**Tc00.1047053510963.90, Elongation factor 2, putative, Trypanosoma cruzi**

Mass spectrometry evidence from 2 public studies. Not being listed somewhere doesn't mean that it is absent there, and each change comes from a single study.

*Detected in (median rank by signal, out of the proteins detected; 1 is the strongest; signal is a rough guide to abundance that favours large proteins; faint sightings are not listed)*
• epimastigotes	#9 of 7500 (1 study)
• trypomastigotes	#17 of 3400 (1 study)
• amastigotes	#27 of 4700 (1 study)
• cultured cells	#33 of 1900 (1 study)
• cultured cells	#38 of 1900 (1 study)

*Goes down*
• amastigote vs epimastigote stage, in Trypanosoma cruzi CL Brener parasites: 3x (n=8)